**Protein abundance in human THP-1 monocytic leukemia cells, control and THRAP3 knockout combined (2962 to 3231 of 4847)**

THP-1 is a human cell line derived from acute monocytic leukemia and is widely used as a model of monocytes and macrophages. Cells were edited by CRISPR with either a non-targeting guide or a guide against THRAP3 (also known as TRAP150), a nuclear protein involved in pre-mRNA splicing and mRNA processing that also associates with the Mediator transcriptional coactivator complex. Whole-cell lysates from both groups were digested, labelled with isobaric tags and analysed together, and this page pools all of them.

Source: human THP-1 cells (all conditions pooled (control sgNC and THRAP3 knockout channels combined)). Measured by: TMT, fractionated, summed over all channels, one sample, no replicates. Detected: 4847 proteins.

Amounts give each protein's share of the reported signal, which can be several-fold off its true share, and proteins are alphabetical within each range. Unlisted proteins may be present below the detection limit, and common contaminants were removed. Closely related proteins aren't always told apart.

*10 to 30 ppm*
gene or accession	description
A0A384N652	ATP-dependent RNA helicase
A0A8I5KWQ7	FERM domain-containing protein
A8K0D5	cDNA FLJ75952, highly similar to Homo sapiens high-mobility group 20B, mRNA
A8K1E1	cDNA FLJ75589, highly similar to Homo sapiens mutS homolog 3 (E. coli) (MSH3), mRNA
A8K9J6	CD276 antigen
A8K9T9	phosphoribosylformylglycinamidine synthase
ABCB10	ATP-binding cassette sub-family B member 10, mitochondrial
ACAD8	Isobutyryl-CoA dehydrogenase, mitochondrial
ACP2	Acid phosphatase 2, lysosomal
ADAM17	Disintegrin and metalloproteinase domain-containing protein 17
AGL	Glycogen debranching enzyme
ANAPC5	Anaphase-promoting complex subunit 5
ANKHD1	Ankyrin repeat and KH domain-containing protein 1
ANKRD44	Serine/threonine-protein phosphatase 6 regulatory ankyrin repeat subunit B
ARF5	ADP-ribosylation factor
ARFGEF1	ADP-ribosylation factor guanine nucleotide-exchange factor 1(Brefeldin A-inhibited), isoform CRA_a
ARHGAP15	Rho GTPase-activating protein 15
ARMC1	Armadillo repeat-containing protein 1
ARMC8	Armadillo repeat-containing protein 8
ASCC2	Activating signal cointegrator 1 complex subunit 2
ASCC3	Activating signal cointegrator 1 complex subunit 3
ATF7IP	Activating transcription factor 7 interacting protein, isoform CRA_a
ATP1B1	Sodium/potassium-transporting ATPase subunit beta-1
ATP2B1	Plasma membrane calcium-transporting ATPase 1
ATP6	ATP synthase subunit a
B2R6W9	cDNA, FLJ93157, highly similar to Homo sapiens SH3KBP1 binding protein 1 (SHKBP1), mRNA
B2R776	Voltage-gated potassium channel subunit beta-2
B2R9J4	cDNA, FLJ94423, highly similar to Homo sapiens mitochondrial ribosomal protein L23 (MRPL23), nuclear gene encoding mitochondrial protein, mRNA
B2RAF9	Suppressor of tumorigenicity 14 protein homolog
B2RC50	cDNA, FLJ95853, highly similar to Homo sapiens exosome component Rrp46 (RRP46), mRNA
B2RDT9	Zinc finger protein 830
B3KN49	cDNA FLJ13562 fis, clone PLACE1008080, highly similar to Homo sapiens hexamethylene bis-acetamide inducible 1 (HEXIM1), mRNA
B3KPZ2	Prostaglandin E synthase 2
B3KPZ7	cDNA FLJ32517 fis, clone SMINT1000117, highly similar to Pyruvate dehydrogenase (lipoamide)-phosphatase 1
B3KSS4	cDNA FLJ36858 fis, clone ASTRO2015185, highly similar to POLIOVIRUS RECEPTOR
B3KSZ8	cDNA FLJ37362 fis, clone BRAMY2024004, highly similar to Splicing factor, arginine/serine-rich 16
B3KY42	cDNA FLJ46788 fis, clone TRACH3028855, highly similar to Pseudouridylate synthase 7 homolog
B4DG61	cDNA FLJ56430, highly similar to Polyhomeotic-like protein 2
B4DMG1	cDNA FLJ57155, highly similar to High mobility group protein 20A
B4DNA3	Adenylyl cyclase-associated protein
B4DRL5	cDNA FLJ60834, highly similar to Engulfment and cell motility protein 2 (CED-12 homolog A)
B4DY51	cDNA FLJ55546, highly similar to Protein GPR89A
B7Z4V7	cDNA FLJ50087
BIVM-ERCC5	BIVM-ERCC5 readthrough
BNIP2	BCL2 interacting protein 2
BRPF3	Bromodomain and PHD finger-containing protein 3
BUD31	Protein BUD31 homolog
CABIN1	Calcineurin-binding protein cabin-1
CAPN7	Calpain-7
CARHSP1	Calcium-regulated heat-stable protein 1
CC2D1B	Coiled-coil and C2 domain-containing protein 1B
CCPG1	Cell cycle progression 1, isoform CRA_a
CD4	T-cell surface glycoprotein CD4
CD46	Membrane cofactor protein
CDCA7L	Cell division cycle associated 7-like, isoform CRA_d
CDYL	Chromodomain Y-like protein
CISD2	CDGSH iron-sulfur domain-containing protein 2
CMPK2	UMP-CMP kinase 2, mitochondrial
COPG2	Coatomer subunit gamma-2
COPS5	COP9 constitutive photomorphogenic homolog subunit 5 (Arabidopsis), isoform CRA_a
COX7A2	Cytochrome c oxidase subunit 7A2, mitochondrial
CPVL	Probable serine carboxypeptidase CPVL
CRYZL1	Crystallin zeta like 1
CSNK2A2	Casein kinase II subunit alpha'
CUTA	CutA divalent cation tolerance homolog
CWF19L1	CWF19-like protein 1
DCP1A	5'-(N(7)-methylguanosine 5'-triphospho)-[mRNA] hydrolase
DDT	D-dopachrome decarboxylase
DECR2	Peroxisomal 2,4-dienoyl-CoA reductase [(3E)-enoyl-CoA-producing]
DHRS7	Dehydrogenase/reductase SDR family member 7
DHTKD1	2-oxoadipate dehydrogenase complex component E1
DHX29	ATP-dependent RNA helicase DHX29
DHX35	RNA helicase
DKFZp686D10173	DNA-directed RNA polymerase subunit beta
DNAJA4	DnaJ homolog subfamily A member 4
DNTTIP1	Deoxynucleotidyltransferase terminal-interacting protein 1
EIF2B1	Translation initiation factor eIF2B subunit alpha
ELMOD2	ELMO domain-containing protein 2
EML2	Echinoderm microtubule-associated protein-like 2
ERAL1	GTPase Era, mitochondrial
ERCC2	General transcription and DNA repair factor IIH helicase subunit XPD
ERI1	3'-5' exoribonuclease 1
EXOC4	Exocyst complex component Sec8
FES	Tyrosine-protein kinase Fes/Fps
FOXK2	Forkhead box protein K2
GADD45GIP1	Large ribosomal subunit protein mL64
GLT8D1	Glycosyltransferase 8 domain-containing protein 1
GNPDA1	Glucosamine-6-phosphate deaminase 1
GOLT1B	Vesicle transport protein GOT1B
GOSR1	Golgi SNAP receptor complex member 1
GPAT4	Glycerol-3-phosphate acyltransferase 4
GPKOW	G-patch domain and KOW motifs-containing protein
GPR107	G protein-coupled receptor 107, isoform CRA_c
GPS1	COP9 signalosome complex subunit 1
GPX4	Glutathione peroxidase
GSTM1	glutathione transferase
GTPBP6	Putative GTP-binding protein 6
H1-6	Histone H1t
HAX1	HCLS1-associated protein X-1
HEL164	Epididymis luminal protein 164
HERC2	E3 ubiquitin-protein ligase HERC2
HERC5	E3 ISG15--protein ligase HERC5
HIP1	Huntingtin-interacting protein 1
HMBS	hydroxymethylbilane synthase
HS2ST1	Heparan sulfate 2-O-sulfotransferase 1
HSPA2	Heat shock-related 70 kDa protein 2
HYI	Putative hydroxypyruvate isomerase
IBA57	Iron-sulfur cluster assembly factor IBA57, mitochondrial
IFT25	Intraflagellar transport protein 25 homolog
IL17RA	Interleukin-17 receptor A
IMP3	U3 small nucleolar ribonucleoprotein protein IMP3
INTS11	Integrator complex subunit 11
INTS12	Integrator complex subunit 12
INTS5	Integrator complex subunit 5
KDM1B	Lysine demethylase 1B
KIAA2013	Uncharacterized protein KIAA2013
KPNA6	Importin subunit alpha-7
KRT18	Keratin, type I cytoskeletal 18
LAT2	Linker for activation of T-cells family member 2
LENG8	Leukocyte receptor cluster member 8
LRRC8D	Volume-regulated anion channel subunit LRRC8D
LSG1	Large subunit GTPase 1 homolog
MAN1A1	Mannosyl-oligosaccharide 1,2-alpha-mannosidase IA
MAN1A2	Mannosyl-oligosaccharide 1,2-alpha-mannosidase IB
MANBA	Beta-mannosidase
MED16	Mediator of RNA polymerase II transcription subunit 16
MED17	Mediator of RNA polymerase II transcription subunit 17
MED4	Mediator of RNA polymerase II transcription subunit 4
MELTF	Melanotransferrin
MICOS13	MICOS complex subunit MIC13
MIER1	Mesoderm induction early response protein 1
MMS22L	Protein MMS22-like
MPP1	55 kDa erythrocyte membrane protein
MRPL21	Large ribosomal subunit protein bL21m
MRPL4	Large ribosomal subunit protein uL4m
MRPL49	Large ribosomal subunit protein mL49
MSRA	Mitochondrial peptide methionine sulfoxide reductase
MTERF4	Transcription termination factor 4, mitochondrial
MTG1	Mitochondrial GTPase 1
NAGLU	Alpha-N-acetylglucosaminidase
NCF4	Neutrophil cytosol factor 4
NCR3LG1	Natural cytotoxicity triggering receptor 3 ligand 1
NEDD8-MDP1	NEDD8-MDP1 readthrough
NFKB1	Nuclear factor NF-kappa-B p105 subunit
NHERF1	Na(+)/H(+) exchange regulatory cofactor NHE-RF1
NIT2	Omega-amidase NIT2
NKX2-4	Homeobox protein Nkx-2.4
NPM3	Nucleoplasmin-3
NR2C2	Nuclear receptor subfamily 2 group C member 2
NUDT1	Oxidized purine nucleoside triphosphate hydrolase
NUDT5	Nudix hydrolase 5
OPLAH	5-oxoprolinase
ORMDL1	ORM1-like protein 1
OXSM	3-oxoacyl-[acyl-carrier-protein] synthase, mitochondrial
P15RS	Regulation of nuclear pre-mRNA domain-containing protein
PACC1	Proton-activated chloride channel
PAFAH1B3	Epididymis secretory sperm binding protein
PARS2	Probable proline--tRNA ligase, mitochondrial
PBDC1	Protein PBDC1
PCF11	PCF11 cleavage and polyadenylation factor subunit
PCIF1	mRNA (2'-O-methyladenosine-N(6)-)-methyltransferase
PCNT	Pericentrin
PDLIM7	PDZ and LIM domain protein 7
PEX11B	Peroxisomal biogenesis factor 11B, isoform CRA_a
PHYH	Phytanoyl-CoA dioxygenase, peroxisomal
PIAS1	E3 SUMO-protein ligase PIAS1
PIGO	GPI ethanolamine phosphate transferase 3, catalytic subunit
PKD2	Polycystin 2, transient receptor potential cation channel
PMVK	Phosphomevalonate kinase
POC5	Centrosomal protein POC5
POGLUT1	Protein O-glucosyltransferase 1
POLE	DNA polymerase epsilon catalytic subunit A
POLR2G	DNA-directed RNA polymerase II subunit RPB7
PPP2R1B	Serine/threonine-protein phosphatase 2A 65 kDa regulatory subunit A beta isoform
PRC1	Protein regulator of cytokinesis 1, isoform CRA_e
PRDM10	PR domain zinc finger protein 10
PRIM2	DNA primase large subunit
PROS1	Vitamin K-dependent protein S
PRSS12	Neurotrypsin
PSMD9	Proteasome 26S subunit, non-ATPase 9
PTRH2	aminoacyl-tRNA hydrolase
Q53F47	Protein Dr1
Q6B514	Septin
Q6ZV30	Acetyl-coenzyme A synthetase
Q8NFX3	protein-tyrosine-phosphatase
RAB22A	Ras-related protein Rab-22A
RAB4A	Ras-related protein Rab-4
RAB9A	RAB9A, member RAS oncogene family, isoform CRA_a
RAD18	RING-type E3 ubiquitin transferase
RANBP10	Ran-binding protein 10
RASGRP2	RAS guanyl-releasing protein 2
RBM33	RNA-binding protein 33
RDH14	Retinol dehydrogenase 14
RHBDD2	Rhomboid domain-containing protein 2
RIC8A	Chaperone Ric-8A
RMDN1	Regulator of microtubule dynamics protein 1
RNF121	RNF121 protein
RPL35	Large ribosomal subunit protein uL29
RPTOR	Regulatory-associated protein of mTOR
RRP7A	Ribosomal RNA-processing protein 7 homolog A
RSBN1	Lysine-specific demethylase 9
RUSF1	RUS family member 1
SAMD1	Sterile alpha motif domain-containing protein 1
SELENOH	Selenoprotein H
SETD3	Actin-histidine N-methyltransferase
SFMBT1	Scm-like with four MBT domains protein 1
SFT2D2	Vesicle transport protein
SH3BP1	SH3 domain-binding protein 1
SIAE	Sialate O-acetylesterase
SIPA1	Signal-induced proliferation-associated protein 1
SLC30A5	Proton-coupled zinc antiporter SLC30A5
SLC33A1	Acetyl-coenzyme A transporter 1
SLC37A4	Solute carrier family 37 member 4
SLC5A6	Sodium-dependent multivitamin transporter
SLX4	Structure-specific endonuclease subunit SLX4
SMS	Spermine synthase
SNIP1	Smad nuclear interacting protein 1
SPOUT1	28S rRNA (uridine-N(3))-methyltransferase
SRF	Serum response factor (C-fos serum response element-binding transcription factor), isoform CRA_a
STEAP3	STEAP family member 3, isoform CRA_b
STK11IP	Serine/threonine-protein kinase 11-interacting protein
STX6	Syntaxin-6
SUI1	Eukaryotic translation initiation factor 1, isoform CRA_a
TACC1	Transforming acidic coiled-coil containing protein 1
TAF8	Transcription initiation factor TFIID subunit 8
TAF9	Transcription initiation factor TFIID subunit 9
TBC1D13	TBC1 domain family member 13
TBCD	Tubulin-specific chaperone D
TBK1	TANK binding kinase 1
TFCP2	Transcription factor CP2, isoform CRA_a
THOC7	THO complex subunit 7
TIMELESS	Protein timeless homolog
TMED3	Testis tissue sperm-binding protein Li 48e
TMEM135	Transmembrane protein 135
TMEM201	Transmembrane protein 201
TMX4	Thioredoxin-related transmembrane protein 4
TOMM40L	Mitochondrial import receptor subunit TOM40B
TOR3A	Epididymis secretory sperm binding protein
TPCN1	Two pore segment channel 1
TRIM4	E3 ubiquitin-protein ligase TRIM4
TRIP11	Thyroid receptor-interacting protein 11
TRPV2	Transient receptor potential cation channel subfamily V member 2
TWF1	Twinfilin-1
UBE4A	Ubiquitin conjugation factor E4 A
UBN1	Ubinuclein-1
UGT3A2	UDP-glucuronosyltransferase 3A2
USP36	Ubiquitin carboxyl-terminal hydrolase 36
UTP23	rRNA-processing protein UTP23 homolog
VAV3	Guanine nucleotide exchange factor VAV3
VPS13A	Intermembrane lipid transfer protein VPS13A
VPS16	Vacuolar protein sorting-associated protein 16 homolog
VPS26B	Vacuolar protein sorting 26 homolog B (Yeast), isoform CRA_a
VPS35L	VPS35 endosomal protein-sorting factor-like
WDR37	WD repeat-containing protein 37
WDR70	WD repeat-containing protein 70
WNK1	non-specific serine/threonine protein kinase
WRN	Bifunctional 3'-5' exonuclease/ATP-dependent helicase WRN
XPC	Xeroderma pigmentosum complementation group C
YEATS4	YEATS domain-containing protein 4
YTHDF2	YTH domain-containing family protein
ZBTB34	Zinc finger and BTB domain-containing protein 34
ZFP90	Zinc finger protein 90 homolog
ZFTRAF1	Zinc finger TRAF-type-containing protein 1
ZNF106	Zinc finger protein 106
ZNF124	Zinc finger protein 124
ZNF274	Neurotrophin receptor-interacting factor homolog
ZNF346	Zinc finger protein 346
ZNF362	Zinc finger protein 362
ZNF740	Zinc finger protein 740
ZNF787	Zinc finger protein 787